rplT (Large ribosomal subunit protein bL20) in Helicobacter pylori [Q9ZMV1]

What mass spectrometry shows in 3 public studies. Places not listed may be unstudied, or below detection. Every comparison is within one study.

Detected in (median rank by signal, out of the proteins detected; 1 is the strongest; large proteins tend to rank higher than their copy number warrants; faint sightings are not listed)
- cultured cells: rank 180 of 1100 (3 studies, 79 to 200)

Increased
- trypsin shaving vs no trypsin, 10 min, unfixed cells [shaving supernatant of live Helicobacter pylori strain J99 cells]: 2.4x (n=4)
- trypsin shaving vs no trypsin, 20 min, unfixed cells [shaving supernatant of live Helicobacter pylori strain J99 cells]: 4.3x (n=4)